# Phosphorylation sites in Streptomyces rimosus: late stationary versus late exponential phase

Streptomyces rimosus ATCC 10970 was grown in submerged culture for oxytetracycline production, and mycelium was compared between the late stationary phase (about 85 h), when pellets fragment, and the late exponential phase (about 35 h). Phosphopeptides were enriched on titanium dioxide after the two time points were labelled with different dimethyl tags. In actinobacteria, Ser/Thr kinases such as PknB phosphorylate cell division and cell wall proteins to control growth.

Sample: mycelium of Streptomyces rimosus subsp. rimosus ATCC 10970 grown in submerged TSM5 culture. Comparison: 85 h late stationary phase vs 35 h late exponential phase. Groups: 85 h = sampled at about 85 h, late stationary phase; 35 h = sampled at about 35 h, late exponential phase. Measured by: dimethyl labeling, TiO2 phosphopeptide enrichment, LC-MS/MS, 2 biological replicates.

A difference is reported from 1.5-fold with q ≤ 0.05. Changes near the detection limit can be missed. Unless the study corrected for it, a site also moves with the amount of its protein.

Of 96 phosphorylation sites compared, 28 were higher and 26 lower in “85 h” than in “35 h”.

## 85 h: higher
  tal S47 – transaldolase  20×
  CP048261.1_prot_QST82894.1_4816 S118 – TerD family protein  14×
  CP048261.1_prot_QST83887.1_5960 T88 – DNA starvation/stationary phase protection protein  14×
  CP048261.1_prot_QST79489.1_848 S131 – 3-phosphoshikimate 1-carboxyvinyltransferase  13×
  CP048261.1_prot_QST83844.1_5913 S169 – bifunctional riboflavin kinase/FAD synthetase  12×
  CP048261.1_prot_QST80273.1_1765 S179 – YbhB/YbcL family Raf kinase inhibitor-like protein  11×
  CP048261.1_prot_QST83518.1_5546 T23 – F0F1 ATP synthase subunit delta  9.5×
  CP048261.1_prot_QST81121.1_2764 T148 – ribose-5-phosphate isomerase  8.6×
  tal T61 – transaldolase  7.7×
  CP048261.1_prot_QST80316.1_1813 S4 – Asp23/Gls24 family envelope stress response protein  7.3×
  gap T211 – type I glyceraldehyde-3-phosphate dehydrogenase  7.3×
  CP048261.1_prot_QST83518.1_5546 T214 – F0F1 ATP synthase subunit delta  6.9×
  CP048261.1_prot_QST81368.1_3057 S77 – integration host factor  5.8×
  CP048261.1_prot_QST82483.1_4343 S64 – NAD(P)H-dependent oxidoreductase  5.4×
  CP048261.1_prot_QST81985.1_3762 S37 – cold-shock protein  5.3×
  CP048261.1_prot_QST81208.1_2870 S5 – citrate synthase  5.2×
  CP048261.1_prot_QST79077.1_363 T185 – STAS domain-containing protein  4.6×
  CP048261.1_prot_QST79078.1_364 S62 – STAS domain-containing protein  4.3×
  CP048261.1_prot_QST80610.1_2151 S248 – PspA/IM30 family protein  4.2×
  CP048261.1_prot_QST82385.1_4230 T91 – serine/threonine protein phosphatase  3.5×
  sucD S257 – succinate--CoA ligase subunit alpha  3.4×
  CP048261.1_prot_QST81166.1_2816 T284 – phosphatase  3.4×
  CP048261.1_prot_QST82197.1_4017 S105 – alkaline phosphatase  3×
  CP048261.1_prot_QST82554.1_4428 S192 and/or Y205 – class I SAM-dependent methyltransferase  2.7×
  CP048261.1_prot_QST82312.1_4148 T112 – DNA-binding protein  2.7×
  sucD T248 – succinate--CoA ligase subunit alpha  2.6×
  CP048261.1_prot_QST81801.1_3554 S441 – serine/threonine-protein kinase  2.5×
  rpmE T54 – 50S ribosomal protein L31  2.2×

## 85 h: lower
  CP048261.1_prot_QST85919.1_2953 T13 – peptidase  16×
  ftsZ T323 – cell division protein FtsZ  8×
  CP048261.1_prot_QST81391.1_3082 T332 – FHA domain-containing protein  5.5×
  CP048261.1_prot_QST83710.1_5762 T982 – HAMP domain-containing protein  4.8×
  CP048261.1_prot_QST81530.1_3242 S137 – hypothetical protein  4.2×
  CP048261.1_prot_QST84091.1_6204 S28 – cell division protein SepF  3.8×
  CP048261.1_prot_QST85919.1_2953 T81 – peptidase  3.6×
  CP048261.1_prot_QST82480.1_4340 S1148 – PAS domain-containing protein  3.6×
  CP048261.1_prot_QST79960.1_1400 T351 – protein kinase  3.5×
  CP048261.1_prot_QST81530.1_3242 T132 – hypothetical protein  3.2×
  CP048261.1_prot_QST83850.1_5919 S86 – WXG100 family type VII secretion target  3.1×
  CP048261.1_prot_QST80218.1_1702 S58 and/or S59 and/or S66 – gas vesicle protein  3×
  CP048261.1_prot_QST83297.1_5286 T24 – hypothetical protein  3×
  pknB T361 – Stk1 family PASTA domain-containing Ser/Thr kinase  2.9×
  CP048261.1_prot_QST82480.1_4340 T1050 – PAS domain-containing protein  2.9×
  CP048261.1_prot_QST82301.1_4136 T460 – FtsW/RodA/SpoVE family cell cycle protein  2.9×
  CP048261.1_prot_QST81762.1_3507 T391 – D-alanyl-D-alanine carboxypeptidase  2.9×
  CP048261.1_prot_QST83710.1_5762 T1232 – HAMP domain-containing protein  2.8×
  CP048261.1_prot_QST83710.1_5762 T941 – HAMP domain-containing protein  2.6×
  sepF S206 – cell division protein SepF  2.5×
  CP048261.1_prot_QST83881.1_5954 S414 – DNA translocase FtsK  2.4×
  CP048261.1_prot_QST81762.1_3507 T292 – D-alanyl-D-alanine carboxypeptidase  2.3×
  CP048261.1_prot_QST83005.1_4944 T180 – serine/threonine protein kinase  2.2×
  CP048261.1_prot_QST82936.1_4863 S307 – DUF3027 domain-containing protein  2.2×
  CP048261.1_prot_QST83316.1_5309 T228 – PDZ domain-containing protein  2.2×
  CP048261.1_prot_QST82198.1_4018 T13 – TerB family tellurite resistance protein  2.2×

Sites on the division machinery (FtsZ T323, two SepF proteins at S28 and S206, FtsK S414, an FtsW/RodA/SpoVE protein) and on PknB T361 and a D-alanyl-D-alanine carboxypeptidase are lower in stationary phase, fitting the halt of hyphal growth. Sites on metabolic enzymes such as transaldolase, GAPDH, ribose-5-phosphate isomerase, citrate synthase and ATP synthase delta rise.